**l3mbtl1b Lethal(3)malignant brain tumor-like protein 3 isoform X2, Danio rerio [A0A8M3AQL9]**

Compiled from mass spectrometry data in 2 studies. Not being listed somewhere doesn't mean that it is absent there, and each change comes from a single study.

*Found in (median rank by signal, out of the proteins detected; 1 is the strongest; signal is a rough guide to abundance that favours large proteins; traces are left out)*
* PAC2 cells [#4200 of 6400 (1 study)]
* embryo [#4800 of 7700 (1 study)]

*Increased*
* zebrafish PAC2 embryonic cell line cultured cells | day 14 (stationary phase) vs day 8 (exponential phase) | 1.8-fold (n=4)